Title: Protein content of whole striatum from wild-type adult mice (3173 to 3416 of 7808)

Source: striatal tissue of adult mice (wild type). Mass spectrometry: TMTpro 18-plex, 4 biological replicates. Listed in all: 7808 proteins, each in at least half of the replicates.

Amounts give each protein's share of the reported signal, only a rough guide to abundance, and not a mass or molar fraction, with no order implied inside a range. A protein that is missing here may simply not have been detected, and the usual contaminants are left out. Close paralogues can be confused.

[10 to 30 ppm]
1110004F10Rik; Abi3; Acap3; Ace; Acox3; Acp2; Acp6; Acsf3; Adam10; Ahctf1; Akap9; Aldh3b1; Alg10b; Alyref; Ampd3; Ankmy2.
Ap1s1; Apba1; Arfgap2; Arhgap32; Arih1; Arsi; Atg2b; Atg7; Baiap3; Bcap29; Cacna1a; Cacna1d; Calu; Carm1; Ccdc112; Ccz1.
Cdc123; Cdkl5; Cherp; Chid1; Chkb; Chmp1a; Chn1; Chn2; Clmn; Clpp; Cnn3; Cpox; Cr1l; Crbn; Cryl1; Cryzl2.
Cwf19l2; Dapk1; Dctn5; Dek; Dhrs7; Dhrs7b; Dnah8; Dock10; Dock3; Dynlrb1; Edf1; Efr3a; Eif2b1; Eloc; Ephb2; Evl.
Faf2; Fam131b; Fam169a; Fam210b; Fbxl20; Fbxo21; Fga; Fgr; Fmnl1; Fnbp1l; Gabrb1; Gabrg2; Garnl3; Gde1; Gfra1; Gimap8.
Git2; Gm10320; Gm16286; Gm5124; Gpcpd1; Gpr107; Gpt; Grik3; Gtf2i; Gtpbp1; Gyg; Habp4; Hdac2; Hdac9; Hecw2; Hid1.
Homer3; Hscb; Hsdl2; Iars1; Ica1l; Igsf21; Ilk; Impdh1; Jam2; Kdsr; Kiaa1549; Lmo7; Lrp1b; Lyrm4; Lzic; Mcrip1.
Mcts1; Med14; Mettl26; Mogs; Mpst; Mrps2; Mrps28; Mrps34; Mt-Cyb; Mtfr1l; Mtrex; Myg1; Naa10; Nagk; Ncoa7; Ncstn.
Ndufa1; Ndufaf4; Neo1; Nipsnap3b; Nipsnap3b; Nme3; Nsmf; Nt5c2; Nt5e; Ntng1; Ntrk3; Nucb1; Oplah; Osbpl9; Oscp1; Oxa1l.
Pdzd8; Phaf1; Pigt; Pik3r4; Pithd1; Pla2g7; Plcg1; Pld5; Plekhf1; Plxnd1; Pomgnt2; Ppp1r12c; Ppp1r13b; Prodh; Prrc2a; Prrc2c.
Ptbp1; Ptbp3; Qars; Rab23; Rab31; Rab33a; Rab3c; Rab9; Rab9a; Ranbp6; Rbm5; Rmc1; Rnf123; Robo2; Rp2; Sap18.
Sarnp; Scg2; Scn3b; Sco1; Sdhd; Sdk2; Sec23ip; Sema4b; Sema4d; Sgpl1; Shmt2; Sidt2; Slc2a13; Slc30a1; Slc35a4; Slc38a1.
Slc5a7; Sltm; Smap; Smarca5; Smcr8; Snap29; Specc1l; Srp72; Srsf10; Ssh1; Stk32c; Stk33; Stx3; Surf1; Susd2; Svip.
Sybu; Syt3; Tcea1; Tcp11l1; Tm9sf4; Tmed4; Tmed5; Tmed7; Tmem126a; Tmem163; Tmem263; Tnpo3; Tomm5; Top1; Tpd52l1; Traf3.
Trappc12; Trim32; Trpm2; Tsc2; Ttc1; Txndc12; Tyw1; U2af1; Uap1; Uap1l1; Ube4b; Ubl3; Ufd1; Uqcc1; Vipas39; Vti1a.
Wasf2; Wdr26; Xk; Ythdf1.